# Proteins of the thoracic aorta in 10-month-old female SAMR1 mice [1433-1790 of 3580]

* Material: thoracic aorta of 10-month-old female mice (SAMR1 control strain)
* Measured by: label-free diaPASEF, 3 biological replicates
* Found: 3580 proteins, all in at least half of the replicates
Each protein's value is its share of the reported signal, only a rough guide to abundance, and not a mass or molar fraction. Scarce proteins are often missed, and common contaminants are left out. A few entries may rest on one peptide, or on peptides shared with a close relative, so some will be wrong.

1433. Rpl29 – Large ribosomal subunit protein eL29; 30 ppm
1434. Eif3l – Eukaryotic translation initiation factor 3 subunit L; 30 ppm
1435. Cltb – Clathrin light chain B; 30 ppm
1436. Csde1 – Cold shock domain-containing protein E1; 30 ppm
1437. Plxdc2 – Plexin domain-containing protein 2; 30 ppm
1438. Napg – Gamma-soluble NSF attachment protein; 30 ppm
1439. H2-Q10 – H-2 class I histocompatibility antigen, Q10 alpha chain; 30 ppm
1440. Atp5if1 – ATPase inhibitor, mitochondrial; 30 ppm
1441. Mtnd4 – NADH-ubiquinone oxidoreductase chain 4; 30 ppm
1442. Chp1 – Calcineurin B homologous protein 1; 30 ppm
1443. Prep – Prolyl endopeptidase; 30 ppm
1444. Mtx1 – Metaxin-1; 30 ppm
1445. Agpat3 – 1-acyl-sn-glycerol-3-phosphate acyltransferase gamma; 30 ppm
1446. Rangap1 – Ran GTPase-activating protein 1; 30 ppm
1447. Psmd1 – 26S proteasome non-ATPase regulatory subunit 1; 30 ppm
1448. Eif2b5 – Translation initiation factor eIF2B subunit epsilon; 30 ppm
1449. Galm – Galactose mutarotase; 30 ppm
1450. Pfdn5 – Prefoldin subunit 5; 29 ppm
1451. Anp32b – Acidic leucine-rich nuclear phosphoprotein 32 family member B; 29 ppm
1452. Ruvbl2 – RuvB-like 2; 29 ppm
1453. Ptgr3 – Prostaglandin reductase-3; 29 ppm
1454. Aifm2 – Ferroptosis suppressor protein 1; 29 ppm
1455. Ppid – Peptidyl-prolyl cis-trans isomerase D; 29 ppm
1456. Suox – Sulfite oxidase, mitochondrial; 29 ppm
1457. Psme2 – Proteasome activator complex subunit 2; 29 ppm
1458. Nudcd3 – NudC domain-containing protein 3; 29 ppm
1459. Steap4 – Metalloreductase STEAP4; 29 ppm
1460. Ube2d3 – Ubiquitin-conjugating enzyme E2 D3; 29 ppm
1461. Rbl2 – Retinoblastoma-like protein 2; 29 ppm
1462. Ptgr2 – Prostaglandin reductase 2; 29 ppm
1463. Macroh2a2 – Core histone macro-H2A.2; 29 ppm
1464. Pfdn1 – Prefoldin subunit 1; 29 ppm
1465. Htra3 – Serine protease HTRA3; 29 ppm
1466. Psap – Prosaposin; 29 ppm
1467. Gcdh – Glutaryl-CoA dehydrogenase, mitochondrial; 29 ppm
1468. Nme3 – Nucleoside diphosphate kinase 3; 29 ppm
1469. Nherf2 – Na(+)/H(+) exchange regulatory cofactor NHE-RF2; 29 ppm
1470. Pafah1b2 – Platelet-activating factor acetylhydrolase IB subunit alpha2; 29 ppm
1471. Vamp3 – Vesicle-associated membrane protein 3; 29 ppm
1472. Lbr – Delta(14)-sterol reductase LBR; 29 ppm
1473. Dnaja1 – DnaJ homolog subfamily A member 1; 29 ppm
1474. Palm – Paralemmin-1; 29 ppm
1475. Rbm8a – RNA-binding protein 8A; 29 ppm
1476. Vamp8 – Vesicle-associated membrane protein 8; 29 ppm
1477. Gclc – Glutamate--cysteine ligase catalytic subunit; 29 ppm
1478. Podn – Podocan; 29 ppm
1479. Sec23a – Protein transport protein Sec23A; 29 ppm
1480. Bcl2l13 – Bcl-2-like protein 13; 28 ppm
1481. Apoc4 – Apolipoprotein C-IV; 28 ppm
1482. Glg1 – Golgi apparatus protein 1; 28 ppm
1483. Dbnl – Drebrin-like protein; 28 ppm
1484. Ubxn1 – UBX domain-containing protein 1; 28 ppm
1485. Cyfip1 – Cytoplasmic FMR1-interacting protein 1; 28 ppm
1486. Picalm – Phosphatidylinositol-binding clathrin assembly protein; 28 ppm
1487. Smc1a – Structural maintenance of chromosomes protein 1A; 28 ppm
1488. Tor1aip1 – Torsin-1A-interacting protein 1; 28 ppm
1489. Elob – Elongin-B; 28 ppm
1490. Mat2a – S-adenosylmethionine synthase isoform type-2; 28 ppm
1491. Rbbp4 – Histone-binding protein RBBP4; 28 ppm
1492. Eif3f – Eukaryotic translation initiation factor 3 subunit F; 28 ppm
1493. Naxd – ATP-dependent (S)-NAD(P)H-hydrate dehydratase; 28 ppm
1494. Psmc4 – 26S proteasome regulatory subunit 6B; 28 ppm
1495. Gna11 – Guanine nucleotide-binding protein subunit alpha-11; 28 ppm
1496. Fmr1 – Fragile X messenger ribonucleoprotein 1; 28 ppm
1497. Lsm8 – U6 snRNA-associated Sm-like protein LSm8; 28 ppm
1498. Ctnna1 – Catenin alpha-1; 28 ppm
1499. Tiprl – TIP41-like protein; 28 ppm
1500. Chmp1a – Charged multivesicular body protein 1a; 28 ppm
1501. P4ha1 – Prolyl 4-hydroxylase subunit alpha-1; 28 ppm
1502. Otub1 – Ubiquitin thioesterase OTUB1; 28 ppm
1503. Rbbp7 – Histone-binding protein RBBP7; 28 ppm
1504. Iars1 – Isoleucine--tRNA ligase, cytoplasmic; 28 ppm
1505. Shmt2 – Serine hydroxymethyltransferase, mitochondrial; 28 ppm
1506. Rplp1 – Large ribosomal subunit protein P1; 28 ppm
1507. Snx12 – Sorting nexin-12; 28 ppm
1508. S100a4 – Protein S100-A4; 28 ppm
1509. Ddx39a – ATP-dependent RNA helicase DDX39A; 28 ppm
1510. Colec12 – Collectin-12; 28 ppm
1511. Ipo5 – Importin-5; 28 ppm
1512. Vcam1 – Vascular cell adhesion protein 1; 27 ppm
1513. Ufd1 – Ubiquitin recognition factor in ER-associated degradation protein 1; 27 ppm
1514. Tubb3 – Tubulin beta-3 chain; 27 ppm
1515. Fmo3 – Flavin-containing monooxygenase 3; 27 ppm
1516. Clec10a – C-type lectin domain family 10 member A; 27 ppm
1517. Phgdh – D-3-phosphoglycerate dehydrogenase; 27 ppm
1518. Psmd3 – 26S proteasome non-ATPase regulatory subunit 3; 27 ppm
1519. Cope – Coatomer subunit epsilon; 27 ppm
1520. Rps27l – Small ribosomal subunit protein eS27-like; 27 ppm
1521. Lamb1 – Laminin subunit beta-1; 27 ppm
1522. Psmb10 – Proteasome subunit beta type-10; 27 ppm
1523. Rhot1 – Mitochondrial Rho GTPase 1; 27 ppm
1524. Gabarapl1 – Gamma-aminobutyric acid receptor-associated protein-like 1; 27 ppm
1525. Grb2 – Growth factor receptor-bound protein 2; 27 ppm
1526. Stk26 – Serine/threonine-protein kinase 26; 27 ppm
1527. H6pd – GDH/6PGL endoplasmic bifunctional protein; 27 ppm
1528. Arf4 – ADP-ribosylation factor 4; 27 ppm
1529. Rps7 – Small ribosomal subunit protein eS7; 27 ppm
1530. Timm9 – Mitochondrial import inner membrane translocase subunit Tim9; 27 ppm
1531. Rmdn3 – Regulator of microtubule dynamics protein 3; 27 ppm
1532. Praf2 – PRA1 family protein 2; 27 ppm
1533. Pitpna – Phosphatidylinositol transfer protein alpha isoform; 27 ppm
1534. Cps1 – Carbamoyl-phosphate synthase [ammonia], mitochondrial; 27 ppm
1535. Hspb6 – Heat shock protein beta-6; 27 ppm
1536. Rmdn1 – Regulator of microtubule dynamics protein 1; 27 ppm
1537. Igbp1 – Immunoglobulin-binding protein 1; 27 ppm
1538. Dnm1l – Dynamin-1-like protein; 27 ppm
1539. Aacs – Acetoacetyl-CoA synthetase; 27 ppm
1540. Tomm40 – Mitochondrial import receptor subunit TOM40 homolog; 27 ppm
1541. Hnrnpf – Heterogeneous nuclear ribonucleoprotein F; 27 ppm
1542. Acp5 – Tartrate-resistant acid phosphatase type 5; 27 ppm
1543. Sord – Sorbitol dehydrogenase; 27 ppm
1544. Clint1 – Clathrin interactor 1; 26 ppm
1545. Tubb1 – Tubulin beta-1 chain; 26 ppm
1546. Slc25a51 – Mitochondrial nicotinamide adenine dinucleotide transporter SLC25A51; 26 ppm
1547. Gps1 – COP9 signalosome complex subunit 1; 26 ppm
1548. Cul1 – Cullin-1; 26 ppm
1549. Actl6a – Actin-like protein 6A; 26 ppm
1550. Slc3a2 – Amino acid transporter heavy chain SLC3A2; 26 ppm
1551. Nek7 – Serine/threonine-protein kinase Nek7; 26 ppm
1552. Ube2i – SUMO-conjugating enzyme UBC9; 26 ppm
1553. Prkar1a – cAMP-dependent protein kinase type I-alpha regulatory subunit; 26 ppm
1554. Mydgf – Myeloid-derived growth factor; 26 ppm
1555. Coq5 – 2-methoxy-6-polyprenyl-1,4-benzoquinol methylase, mitochondrial; 26 ppm
1556. C1qtnf5 – Complement C1q tumor necrosis factor-related protein 5; 26 ppm
1557. Mrps23 – Small ribosomal subunit protein mS23; 26 ppm
1558. Stx7 – Syntaxin-7; 26 ppm
1559. Tom1l2 – TOM1-like protein 2; 26 ppm
1560. Mob1b/Mob1a – MOB kinase activator 1B; 26 ppm
1561. Ddx21 – Nucleolar RNA helicase 2; 26 ppm
1562. Uso1 – General vesicular transport factor p115; 26 ppm
1563. Nckap1 – Nck-associated protein 1; 26 ppm
1564. Arhgef2 – Rho guanine nucleotide exchange factor 2; 26 ppm
1565. Snrpg – Small nuclear ribonucleoprotein G; 26 ppm
1566. Lsm3 – U6 snRNA-associated Sm-like protein LSm3; 26 ppm
1567. Mtx2 – Metaxin-2; 26 ppm
1568. Lzic – Protein LZIC; 26 ppm
1569. Atp6v0d1 – V-type proton ATPase subunit d 1; 26 ppm
1570. Cfl2 – Cofilin-2; 25 ppm
1571. Timm50 – Mitochondrial import inner membrane translocase subunit TIM50; 25 ppm
1572. Rars1 – Arginine--tRNA ligase, cytoplasmic; 25 ppm
1573. Sgpl1 – Sphingosine-1-phosphate lyase 1; 25 ppm
1574. Tmx4 – Thioredoxin-related transmembrane protein 4; 25 ppm
1575. Lxn – Latexin; 25 ppm
1576. Sfrp1 – Secreted frizzled-related protein 1; 25 ppm
1577. Tspan9 – Tetraspanin-9; 25 ppm
1578. Timm22 – Mitochondrial import inner membrane translocase subunit Tim22; 25 ppm
1579. Slc25a42 – Mitochondrial coenzyme A transporter SLC25A42; 25 ppm
1580. Pgrmc2 – Membrane-associated progesterone receptor component 2; 25 ppm
1581. Filip1l – Filamin A-interacting protein 1-like; 25 ppm
1582. Cox17 – Cytochrome c oxidase copper chaperone; 25 ppm
1583. Eif3i – Eukaryotic translation initiation factor 3 subunit I; 25 ppm
1584. Comtd1 – Catechol O-methyltransferase domain-containing protein 1; 25 ppm
1585. Atp6v1f – V-type proton ATPase subunit F; 25 ppm
1586. Ccdc90b – Coiled-coil domain-containing protein 90B, mitochondrial; 25 ppm
1587. Dhrs1 – Dehydrogenase/reductase SDR family member 1; 25 ppm
1588. Ppm1a – Protein phosphatase 1A; 25 ppm
1589. Tars1 – Threonine--tRNA ligase 1, cytoplasmic; 25 ppm
1590. Glrx5 – Glutaredoxin-related protein 5, mitochondrial; 25 ppm
1591. Spon1 – Spondin-1; 25 ppm
1592. Tcea1 – Transcription elongation factor A protein 1; 25 ppm
1593. Lamtor1 – Ragulator complex protein LAMTOR1; 25 ppm
1594. Atad3a – ATPase family AAA domain-containing protein 3A; 25 ppm
1595. Krt19 – Keratin, type I cytoskeletal 19; 24 ppm
1596. Pbxip1 – Pre-B-cell leukemia transcription factor-interacting protein 1; 24 ppm
1597. Eif3e – Eukaryotic translation initiation factor 3 subunit E; 24 ppm
1598. Plp1 – Myelin proteolipid protein; 24 ppm
1599. Ergic1 – Endoplasmic reticulum-Golgi intermediate compartment protein 1; 24 ppm
1600. Mthfd1l – Monofunctional C1-tetrahydrofolate synthase, mitochondrial; 24 ppm
1601. Gnai1 – Guanine nucleotide-binding protein G(i) subunit alpha-1; 24 ppm
1602. Gbe1 – 1,4-alpha-glucan-branching enzyme; 24 ppm
1603. Pmpcb – Mitochondrial-processing peptidase subunit beta; 24 ppm
1604. Apip – Methylthioribulose-1-phosphate dehydratase; 24 ppm
1605. Mtch1 – Mitochondrial carrier homolog 1; 24 ppm
1606. Ndufaf3 – NADH dehydrogenase [ubiquinone] 1 alpha subcomplex assembly factor 3; 24 ppm
1607. Lsm2 – U6 snRNA-associated Sm-like protein LSm2; 24 ppm
1608. Asrgl1 – Isoaspartyl peptidase/L-asparaginase; 24 ppm
1609. Klc1 – Kinesin light chain 1; 24 ppm
1610. Tmed9 – Transmembrane emp24 domain-containing protein 9; 24 ppm
1611. Ina – Alpha-internexin; 24 ppm
1612. Tma7 – Translation machinery-associated protein 7; 24 ppm
1613. Tpp1 – Tripeptidyl-peptidase 1; 24 ppm
1614. Eif4g2 – Eukaryotic translation initiation factor 4 gamma 2; 24 ppm
1615. Hook3 – Protein Hook homolog 3; 24 ppm
1616. Ndufa11 – NADH dehydrogenase [ubiquinone] 1 alpha subcomplex subunit 11; 24 ppm
1617. Ghitm – Growth hormone-inducible transmembrane protein; 24 ppm
1618. Isyna1 – Inositol-3-phosphate synthase 1; 24 ppm
1619. Mapre2 – Microtubule-associated protein RP/EB family member 2; 24 ppm
1620. Itga1 – Integrin alpha-1; 24 ppm
1621. Cyb5b – Cytochrome b5 type B; 24 ppm
1622. Sdhd – Succinate dehydrogenase [ubiquinone] cytochrome b small subunit, mitochondrial; 24 ppm
1623. Eif4g1 – Eukaryotic translation initiation factor 4 gamma 1; 24 ppm
1624. Rhog – Rho-related GTP-binding protein RhoG; 24 ppm
1625. Eif3k – Eukaryotic translation initiation factor 3 subunit K; 23 ppm
1626. Itga2b – Integrin alpha-IIb; 23 ppm
1627. Carhsp1 – Calcium-regulated heat stable protein 1; 23 ppm
1628. Snrpa – U1 small nuclear ribonucleoprotein A; 23 ppm
1629. Pi15 – Peptidase inhibitor 15; 23 ppm
1630. Ctsb – Cathepsin B; 23 ppm
1631. Rab35 – Ras-related protein Rab-35; 23 ppm
1632. Dlg1 – Disks large homolog 1; 23 ppm
1633. Sirpa – Tyrosine-protein phosphatase non-receptor type substrate 1; 23 ppm
1634. Dpp3 – Dipeptidyl peptidase 3; 23 ppm
1635. Dguok – Deoxyguanosine kinase, mitochondrial; 23 ppm
1636. Gars1 – Glycine--tRNA ligase; 23 ppm
1637. Eno2 – Gamma-enolase; 23 ppm
1638. Gk – Glycerol kinase; 23 ppm
1639. Cirbp – Cold-inducible RNA-binding protein; 23 ppm
1640. Smim20 – Small integral membrane protein 20; 23 ppm
1641. Psmd6 – 26S proteasome non-ATPase regulatory subunit 6; 23 ppm
1642. Ampd2 – AMP deaminase 2; 23 ppm
1643. Mcts1 – Malignant T-cell-amplified sequence 1; 23 ppm
1644. Nucks1 – Nuclear ubiquitous casein and cyclin-dependent kinase substrate 1; 23 ppm
1645. Ssb – Lupus La protein homolog; 23 ppm
1646. Plin3 – Perilipin-3; 23 ppm
1647. Rps5 – Small ribosomal subunit protein uS7; 23 ppm
1648. Tnnc1 – Troponin C, slow skeletal and cardiac muscles; 23 ppm
1649. Itih3 – Inter-alpha-trypsin inhibitor heavy chain H3; 23 ppm
1650. Bst2 – Bone marrow stromal antigen 2; 23 ppm
1651. Gas6 – Growth arrest-specific protein 6; 23 ppm
1652. Plpbp – Pyridoxal phosphate homeostasis protein; 23 ppm
1653. Hmox2 – Heme oxygenase 2; 23 ppm
1654. Ralb – Ras-related protein Ral-B; 23 ppm
1655. Ube2k – Ubiquitin-conjugating enzyme E2 K; 23 ppm
1656. Dek – Protein DEK; 23 ppm
1657. Ncald – Neurocalcin-delta; 22 ppm
1658. Mical2 – [F-actin]-monooxygenase MICAL2; 22 ppm
1659. P01796 – Ig heavy chain V-III region A4; 22 ppm
1660. Cpe – Carboxypeptidase E; 22 ppm
1661. Lrrfip1 – Leucine-rich repeat flightless-interacting protein 1; 22 ppm
1662. Lifr – Leukemia inhibitory factor receptor; 22 ppm
1663. Aprt – Adenine phosphoribosyltransferase; 22 ppm
1664. Psmd8 – 26S proteasome non-ATPase regulatory subunit 8; 22 ppm
1665. Snx3 – Sorting nexin-3; 22 ppm
1666. Mcee – Methylmalonyl-CoA epimerase, mitochondrial; 22 ppm
1667. Hebp1 – Heme-binding protein 1; 22 ppm
1668. Acss1 – Acetyl-coenzyme A synthetase 2-like, mitochondrial; 22 ppm
1669. Pdcd6 – Programmed cell death protein 6; 22 ppm
1670. Alyref – THO complex subunit 4; 22 ppm
1671. Wars1 – Tryptophan--tRNA ligase, cytoplasmic; 22 ppm
1672. Eif5 – Eukaryotic translation initiation factor 5; 22 ppm
1673. Mrpl50 – Large ribosomal subunit protein mL50; 22 ppm
1674. Col4a1 – Collagen alpha-1(IV) chain; 22 ppm
1675. Rpl18a – Large ribosomal subunit protein eL20; 22 ppm
1676. Pmpca – Mitochondrial-processing peptidase subunit alpha; 22 ppm
1677. Dhrs7b – Dehydrogenase/reductase SDR family member 7B; 22 ppm
1678. Dpm3 – Dolichol-phosphate mannosyltransferase subunit 3; 22 ppm
1679. Asl – Argininosuccinate lyase; 22 ppm
1680. Hdgfl3 – Hepatoma-derived growth factor-related protein 3; 22 ppm
1681. Sub1 – Activated RNA polymerase II transcriptional coactivator p15; 22 ppm
1682. Dhdh – Trans-1,2-dihydrobenzene-1,2-diol dehydrogenase; 22 ppm
1683. Pxn – Paxillin; 22 ppm
1684. Mtres1 – Mitochondrial transcription rescue factor 1; 22 ppm
1685. Thbs3 – Thrombospondin-3; 22 ppm
1686. Tmem205 – Transmembrane protein 205; 22 ppm
1687. Hgs – Hepatocyte growth factor-regulated tyrosine kinase substrate; 21 ppm
1688. Rbm3 – RNA-binding protein 3; 21 ppm
1689. Stum – Protein stum homolog; 21 ppm
1690. Mbl1 – Mannose-binding protein A; 21 ppm
1691. Ston1 – Stonin-1; 21 ppm
1692. Armc1 – Armadillo repeat-containing protein 1; 21 ppm
1693. Ap1m1 – AP-1 complex subunit mu-1; 21 ppm
1694. Eif3a – Eukaryotic translation initiation factor 3 subunit A; 21 ppm
1695. Aip – AH receptor-interacting protein; 21 ppm
1696. Dctn1 – Dynactin subunit 1; 21 ppm
1697. Sirt2 – NAD-dependent protein deacetylase sirtuin-2; 21 ppm
1698. Map1s – Microtubule-associated protein 1S; 21 ppm
1699. Psmd5 – 26S proteasome non-ATPase regulatory subunit 5; 21 ppm
1700. Procr – Endothelial protein C receptor; 21 ppm
1701. Actr1b – Beta-centractin; 21 ppm
1702. Psmb9 – Proteasome subunit beta type-9; 21 ppm
1703. Pfkm – ATP-dependent 6-phosphofructokinase, muscle type; 21 ppm
1704. Map2k1 – Dual specificity mitogen-activated protein kinase kinase 1; 21 ppm
1705. Ilf2 – Interleukin enhancer-binding factor 2; 21 ppm
1706. Aimp1 – Aminoacyl tRNA synthase complex-interacting multifunctional protein 1; 21 ppm
1707. Jam3 – Junctional adhesion molecule C; 21 ppm
1708. Igkv12-41 – Immunoglobulin kappa chain variable 12-41; 21 ppm
1709. Dok3 – Docking protein 3; 21 ppm
1710. Serbp1 – SERPINE1 mRNA-binding protein 1; 21 ppm
1711. Vps26b – Vacuolar protein sorting-associated protein 26B; 21 ppm
1712. Pcyt1a – Choline-phosphate cytidylyltransferase A; 21 ppm
1713. P01723 – Ig lambda-1 chain V region; 21 ppm
1714. Tmem65 – Transmembrane protein 65; 21 ppm
1715. Cryl1 – Lambda-crystallin homolog; 21 ppm
1716. Nes – Nestin; 21 ppm
1717. Lemd2 – LEM domain-containing protein 2; 21 ppm
1718. Rwdd1 – RWD domain-containing protein 1; 21 ppm
1719. Col3a1 – Collagen alpha-1(III) chain; 21 ppm
1720. Txnrd2 – Thioredoxin reductase 2, mitochondrial; 21 ppm
1721. Nt5c – 5'(3')-deoxyribonucleotidase, cytosolic type; 20 ppm
1722. Cbr3 – Carbonyl reductase [NADPH] 3; 20 ppm
1723. Cops6 – COP9 signalosome complex subunit 6; 20 ppm
1724. Ppm1b – Protein phosphatase 1B; 20 ppm
1725. Map1a – Microtubule-associated protein 1A; 20 ppm
1726. Chchd6 – MICOS complex subunit Mic25; 20 ppm
1727. Stim1 – Stromal interaction molecule 1; 20 ppm
1728. Septin8 – Septin-8; 20 ppm
1729. Set – Protein SET; 20 ppm
1730. Bckdk – Branched-chain alpha-ketoacid dehydrogenase kinase; 20 ppm
1731. Ambp – Protein AMBP; 20 ppm
1732. Synm – Synemin; 20 ppm
1733. Apob – Apolipoprotein B-100; 20 ppm
1734. Nkx2-2/Nkx2-3 – Homeobox protein Nkx-2.2; 20 ppm
1735. Hmgn2 – Non-histone chromosomal protein HMG-17; 20 ppm
1736. Sf3b1 – Splicing factor 3B subunit 1; 20 ppm
1737. Hspa12b – Heat shock 70 kDa protein 12B; 20 ppm
1738. Coq7 – NADPH-dependent 3-demethoxyubiquinone 3-hydroxylase, mitochondrial; 20 ppm
1739. Dync1li2 – Cytoplasmic dynein 1 light intermediate chain 2; 20 ppm
1740. Inpp5a – Inositol polyphosphate-5-phosphatase A; 20 ppm
1741. Pdcd5 – Programmed cell death protein 5; 20 ppm
1742. Islr – Immunoglobulin superfamily containing leucine-rich repeat protein; 20 ppm
1743. Tmem126a – Transmembrane protein 126A; 20 ppm
1744. Nup93 – Nuclear pore complex protein Nup93; 20 ppm
1745. Htra2 – Serine protease HTRA2, mitochondrial; 20 ppm
1746. Arf6 – ADP-ribosylation factor 6; 20 ppm
1747. Ewsr1 – RNA-binding protein EWS; 20 ppm
1748. Faf2 – FAS-associated factor 2; 20 ppm
1749. Tsc22d1 – TSC22 domain family protein 1; 20 ppm
1750. Eif2s2 – Eukaryotic translation initiation factor 2 subunit 2; 20 ppm
1751. Xpo1 – Exportin-1; 20 ppm
1752. Clec11a – C-type lectin domain family 11 member A; 20 ppm
1753. Slc25a10 – Mitochondrial dicarboxylate carrier; 20 ppm
1754. Ndufv3 – NADH dehydrogenase [ubiquinone] flavoprotein 3, mitochondrial; 20 ppm
1755. Rcn2 – Reticulocalbin-2; 20 ppm
1756. Nars1 – Asparagine--tRNA ligase, cytoplasmic; 20 ppm
1757. Uba5 – Ubiquitin-like modifier-activating enzyme 5; 19 ppm
1758. Eea1 – Early endosome antigen 1; 19 ppm
1759. Mdp1 – Magnesium-dependent phosphatase 1; 19 ppm
1760. Gimap4 – GTPase IMAP family member 4; 19 ppm
1761. H2-D1 – H-2 class I histocompatibility antigen, D-P alpha chain; 19 ppm
1762. Ago2 – Protein argonaute-2; 19 ppm
1763. Ubqln1 – Ubiquilin-1; 19 ppm
1764. Tmed4 – Transmembrane emp24 domain-containing protein 4; 19 ppm
1765. Tmed2 – Transmembrane emp24 domain-containing protein 2; 19 ppm
1766. Acp6 – Lysophosphatidic acid phosphatase type 6; 19 ppm
1767. Ppp1r12c – Protein phosphatase 1 regulatory subunit 12C; 19 ppm
1768. Dctn3 – Dynactin subunit 3; 19 ppm
1769. Snx9 – Sorting nexin-9; 19 ppm
1770. Mxra8 – Matrix remodeling-associated protein 8; 19 ppm
1771. Slc12a4 – Solute carrier family 12 member 4; 19 ppm
1772. Hspa4l – Heat shock 70 kDa protein 4L; 19 ppm
1773. Lgals3 – Galectin-3; 19 ppm
1774. Fubp1 – Far upstream element-binding protein 1; 19 ppm
1775. Uba2 – SUMO-activating enzyme subunit 2; 19 ppm
1776. Acss2 – Acetyl-coenzyme A synthetase, cytoplasmic; 19 ppm
1777. Pskh1 – Serine/threonine-protein kinase H1; 19 ppm
1778. Dhrs11 – Dehydrogenase/reductase SDR family member 11; 19 ppm
1779. Fkbp7 – Peptidyl-prolyl cis-trans isomerase FKBP7; 19 ppm
1780. Psmd9 – 26S proteasome non-ATPase regulatory subunit 9; 19 ppm
1781. Ppt1 – Palmitoyl-protein thioesterase 1; 19 ppm
1782. Mat2b – Methionine adenosyltransferase 2 subunit beta; 19 ppm
1783. Gsta3 – Glutathione S-transferase A3; 19 ppm
1784. Fam3c – Protein FAM3C; 19 ppm
1785. Thbd – Thrombomodulin; 19 ppm
1786. Sbds – Ribosome maturation protein SBDS; 19 ppm
1787. Hspb8 – Heat shock protein beta-8; 19 ppm
1788. Gna13 – Guanine nucleotide-binding protein subunit alpha-13; 19 ppm
1789. Dab2 – Disabled homolog 2; 19 ppm
1790. Fkbp4 – Peptidyl-prolyl cis-trans isomerase FKBP4; 19 ppm